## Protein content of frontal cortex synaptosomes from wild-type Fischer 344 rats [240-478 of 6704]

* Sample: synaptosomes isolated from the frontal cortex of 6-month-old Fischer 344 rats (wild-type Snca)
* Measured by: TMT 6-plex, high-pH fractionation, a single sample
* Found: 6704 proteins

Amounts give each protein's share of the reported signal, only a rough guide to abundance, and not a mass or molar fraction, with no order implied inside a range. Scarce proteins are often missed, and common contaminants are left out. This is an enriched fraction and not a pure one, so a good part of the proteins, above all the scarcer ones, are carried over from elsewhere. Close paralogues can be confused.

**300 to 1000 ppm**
gene name	description
Aak1	AP2-associated protein kinase 1
Abca2	ATP-binding cassette sub-family A member 2
Abr	Active breakpoint cluster region-related protein
Acaca	Acetyl-CoA carboxylase 1
Acly	ATP-citrate synthase
Acot9	Acyl-CoA thioesterase 9
Actn2	Actinin alpha 2
Actr3	Actin-related protein 3
Adam22	ADAM metallopeptidase domain 22
Agap2	Arf-GAP with GTPase, ANK repeat and PH domain-containing protein 2
Ahcy	Adenosylhomocysteinase
Ahcyl1	S-adenosylhomocysteine hydrolase-like protein 1
Ak5	Adenylate kinase isoenzyme 5
Akr1b1	Aldo-keto reductase family 1 member B1
Alcam	CD166 antigen
Aldh2	Aldehyde dehydrogenase, mitochondrial
Aldh6a1	Methylmalonate-semialdehyde/malonate-semialdehyde dehydrogenase [acylating], mitochondrial
Aldoc	Fructose-bisphosphate aldolase C
Anks1b	Ankyrin repeat and sterile alpha motif domain-containing protein 1B
Anxa5	Annexin A5
Ap1b1	AP-1 complex subunit beta-1
Ap3b2	AP-3 complex subunit beta
Arf2	ADP-ribosylation factor 2
Arhgap32	Rho GTPase activating protein 32
Arpc1a	Actin-related protein 2/3 complex subunit 1A
Arpc2	Actin-related protein 2/3 complex subunit 2
Atl1	Atlastin-1
Atp2b3	Plasma membrane calcium-transporting ATPase 3
Atp5me	ATP synthase F(0) complex subunit e, mitochondrial
Atp5mg	ATP synthase F(0) complex subunit g, mitochondrial
Atp6v1h	V-type proton ATPase subunit H
Atp8a1	Phospholipid-transporting ATPase
Auh	Methylglutaconyl-CoA hydratase, mitochondrial
Cadm2	Cell adhesion molecule 2
Calm3/Calm2/Calm1	Calmodulin-3
Camk2d	Calcium/calmodulin-dependent protein kinase type II subunit delta
Camk2g	Calcium/calmodulin-dependent protein kinase type II subunit gamma
Camkv	CaM kinase-like vesicle-associated protein
Cap2	Adenylyl cyclase-associated protein 2
Capza2	F-actin-capping protein subunit alpha-2
Capzb	F-actin-capping protein subunit beta
Cask	Peripheral plasma membrane protein CASK
Caskin1	Caskin-1
Cct2	T-complex protein 1 subunit beta
Cct3	T-complex protein 1 subunit gamma
Cct4	T-complex protein 1 subunit delta
Cct5	T-complex protein 1 subunit epsilon
Cct6a	T-complex protein 1 subunit zeta
Cct7	T-complex protein 1 subunit eta
Cct8	T-complex protein 1 subunit theta
Cd47	Leukocyte surface antigen CD47
Cdc42bpb	Serine/threonine-protein kinase MRCK beta
Cisd1	CDGSH iron-sulfur domain-containing protein 1
Cit	Citron rho-interacting kinase
Ckap5	Cytoskeleton-associated protein 5
Clasp2	CLIP-associating protein 2
Clip2	CAP-Gly domain-containing linker protein 2
Cndp2	Cytosolic non-specific dipeptidase
Cntnap1	Contactin-associated protein 1
Coro1a	Coronin-1A
Coro1c	Coronin
COX2	Cytochrome c oxidase subunit 2
Cox5a	Cytochrome c oxidase subunit 5A, mitochondrial
Cox6b1	Cytochrome c oxidase subunit 6B1
Cpe	Carboxypeptidase E
Cplx2	Complexin-2
Ctnna1	Catenin alpha-1
Ctnnd2	Catenin delta 2
Ctsd	Cathepsin D
Cttn	Src substrate cortactin
Cyc1	Cytochrome c-1
Dctn1	Dynactin subunit 1
Ddb1	DNA damage-binding protein 1
Dlg2	Disks large homolog 2
Dlst	Dihydrolipoyllysine-residue succinyltransferase component of 2-oxoglutarate dehydrogenase complex, mitochondrial
Dnajc11	
Dpp10	Inactive dipeptidyl peptidase 10
Dpysl5	Dihydropyrimidinase-related protein 5
Eef2	Elongation factor 2
Efhd2	EF-hand domain-containing protein D2
Ehd3	EH domain-containing protein 3
Epb41l2	Erythrocyte membrane protein band 4.1-like 2
Eprs1	Bifunctional glutamate/proline--tRNA ligase
Erc2	ERC protein 2
Etfdh	Electron transfer flavoprotein-ubiquinone oxidoreductase, mitochondrial
Etl4	Enhancer trap locus 4
Fahd2a	Oxaloacetate tautomerase Fahd2a, mitochondrial
Flot1	Flotillin-1
Folh1	Glutamate carboxypeptidase 2
Gabra1	Gamma-aminobutyric acid receptor subunit alpha-1
Gdi2	Rab GDP dissociation inhibitor beta
Glg1	Golgi apparatus protein 1
Gnaz	Guanine nucleotide-binding protein G(z) subunit alpha
Gnb2	Guanine nucleotide-binding protein G(I)/G(S)/G(T) subunit beta-2
Gpm6a	Neuronal membrane glycoprotein M6-a
Gria3	Glutamate receptor 3
Grin1	Glutamate receptor ionotropic, NMDA 1
Grin2b	Glutamate receptor ionotropic, NMDA 2B
Grm3	Metabotropic glutamate receptor 3
Gstm1	Glutathione S-transferase Mu 1
Gstp1	Glutathione S-transferase P
Hapln1	Hyaluronan and proteoglycan link protein 1
Homer1	Homer protein homolog 1
Hras	GTPase HRas
Hyou1	Hypoxia up-regulated protein 1
Iars2	Isoleucine--tRNA ligase, mitochondrial
Icam5	Intercellular adhesion molecule 5
Idh2	Isocitrate dehydrogenase [NADP], mitochondrial
Iqsec1	IQ motif and SEC7 domain-containing protein 1
Itsn1	Intersectin-1
Kif5c	Kinesin heavy chain isoform 5C
Ktn1	Kinectin 1
Lancl2	LanC-like protein 2
Lasp1	LIM and SH3 domain protein 1
Ldha	L-lactate dehydrogenase A chain
Lgi1	Leucine-rich glioma-inactivated protein 1
Lonp1	Lon protease homolog, mitochondrial
Lrrc7	Leucine-rich repeat-containing protein 7
Maoa	Amine oxidase [flavin-containing] A
Mapre3	Microtubule-associated protein RP/EB family member 3
Me3	Malic enzyme
Mgst3	Microsomal glutathione S-transferase 3
Mink1	Misshapen-like kinase 1
Msn	Moesin
Mtch2	Mitochondrial carrier homolog 2
Myh9	Myosin-9
Myo18a	Unconventional myosin-XVIIIa
Myo6	Unconventional myosin-VI
Napa	Alpha-soluble NSF attachment protein
Ncdn	Neurochondrin
Nckap1	Nck-associated protein 1
Ndrg2	Protein NDRG2
Ndufb5	NADH dehydrogenase [ubiquinone] 1 beta subcomplex subunit 5, mitochondrial
Ndufs3	NADH dehydrogenase [ubiquinone] iron-sulfur protein 3, mitochondrial
Ndufv1	NADH dehydrogenase [ubiquinone] flavoprotein 1, mitochondrial
Negr1	Neuronal growth regulator 1
Nipsnap1	Nipsnap homolog 1
Nipsnap2	Glioblastoma amplified sequence
Nme2	Nucleoside diphosphate kinase B
Nnt	NAD(P) transhydrogenase, mitochondrial
Nptn	Neuroplastin
Nrcam	Neuronal cell adhesion molecule
Nrxn1	Neurexin-1
Nt5dc3	5'-nucleotidase domain containing 3
Ntm	
Ogdhl	2-oxoglutarate dehydrogenase-like, mitochondrial
Ogt	UDP-N-acetylglucosamine--peptide N-acetylglucosaminyltransferase 110 kDa subunit
Ola1	Obg-like ATPase 1
Opcml	Opioid-binding protein/cell adhesion molecule
Oxr1	Oxidation resistance protein 1
P4hb	Protein disulfide-isomerase
P56571	ES1 protein homolog, mitochondrial
Pafah1b1	Platelet-activating factor acetylhydrolase IB subunit alpha
Pc	Pyruvate carboxylase, mitochondrial
Pcdh1	Protocadherin 1
Pcyox1	Prenylcysteine oxidase 1
Pebp1	Phosphatidylethanolamine-binding protein 1
Pfn2	Profilin-2
Pgam1	Phosphoglycerate mutase 1
Pgm1	Phosphoglucomutase-1
Pgm2l1	Phosphoglucomutase 2-like 1
Phb1	Prohibitin 1
Pitpna	Phosphatidylinositol transfer protein alpha isoform
Pls3	Plastin-3
Plxna4	Plexin-A4
Por	NADPH--cytochrome P450 reductase
Ppid	Peptidyl-prolyl cis-trans isomerase D
Ppp1ca	Serine/threonine-protein phosphatase PP1-alpha catalytic subunit
Ppp3ca	Protein phosphatase 3 catalytic subunit alpha
Prdx3	Thioredoxin-dependent peroxide reductase, mitochondrial
Prkce	Protein kinase C epsilon type
Prkcg	Protein kinase C gamma type
Ptk2b	Protein-tyrosine kinase 2-beta
Ptprd	
Ptprz1	Receptor-type tyrosine-protein phosphatase zeta
Rab10	Ras-related protein Rab-10
Rab1A	Ras-related protein Rab-1A
Rab2a	Ras-related protein Rab-2A
Rab6b	Ras-related protein Rab-6B
Rab7a	Ras-related protein Rab-7a
Rac1	Ras-related C3 botulinum toxin substrate 1
Ran	GTP-binding nuclear protein Ran
Rap1b	Ras-related protein Rap-1b
Rapgef2	Rap guanine nucleotide exchange factor 2
Rasal1	RAS protein activator like 1
Rims1	Regulating synaptic membrane exocytosis protein 1
Rnpep	Aminopeptidase B
Rock2	Rho-associated protein kinase 2
Rph3a	Rabphilin-3A
Rpl4	Large ribosomal subunit protein uL4
Rpn1	Dolichyl-diphosphooligosaccharide--protein glycosyltransferase subunit 1
Rps27a/Ubb/Ubc	Ubiquitin-ribosomal protein eS31 fusion protein
Rrbp1	Ribosome-binding protein 1
Rtn1	Reticulon-1
Rtn3	Reticulon-3
Rtn4	Reticulon-4
Sacs	Sacsin
Samm50	Sorting and assembly machinery component 50 homolog
Sbf1	SET binding factor 1
Sccpdh	Saccharopine dehydrogenase-like oxidoreductase
Scn2a	Sodium channel protein type 2 subunit alpha
Sdhb	Succinate dehydrogenase [ubiquinone] iron-sulfur subunit, mitochondrial
Septin9	Septin-9
Sgip1	SH3-containing GRB2-like protein 3-interacting protein 1
Shank1	SH3 and multiple ankyrin repeat domains protein 1
Shank2	SH3 and multiple ankyrin repeat domains protein 2
Shank3	SH3 and multiple ankyrin repeat domains protein 3
Sirt2	NAD-dependent protein deacetylase sirtuin-2
Slc25a20	Mitochondrial carnitine/acylcarnitine carrier protein
Slc3a2	Amino acid transporter heavy chain SLC3A2
Slc4a4	Electrogenic sodium bicarbonate cotransporter 1
Slc6a11	Sodium- and chloride-dependent GABA transporter 3
Slc8a2	Sodium/calcium exchanger 2
Snd1	Staphylococcal nuclease domain-containing protein 1
Sod2	Superoxide dismutase [Mn], mitochondrial
Sorbs2	Sorbin and SH3 domain-containing protein 2
Sptb	Spectrin beta chain
Sptbn4	Spectrin, beta, non-erythrocytic 4
Suclg1	Succinate--CoA ligase [ADP/GDP-forming] subunit alpha, mitochondrial
Sv2a	Synaptic vesicle glycoprotein 2A
Sv2b	Synaptic vesicle glycoprotein 2B
Synpo	Synaptopodin
Syp	Synaptophysin
Tagln3	Transgelin-3
Thy1	Thy-1 membrane glycoprotein
Tmod2	Tropomodulin-2
Tpm3	Tropomyosin alpha-3 chain
Tppp	Tubulin polymerization-promoting protein
Trap1	Heat shock protein 75 kDa, mitochondrial
Trio	Triple functional domain protein
Tuba4a	Tubulin alpha-4A chain
Uba1	Ubiquitin-like modifier-activating enzyme 1
Unc13a	Protein unc-13 homolog A
Usp9x	Ubiquitin carboxyl-terminal hydrolase
Vps13c	Vacuolar protein sorting 13 homolog C
Vps13d	Vacuolar protein sorting 13 homolog D
Vps35	Vacuolar protein sorting-associated protein 35
Wdfy3	WD repeat and FYVE domain-containing protein 3
Yars1	Tyrosine--tRNA ligase, cytoplasmic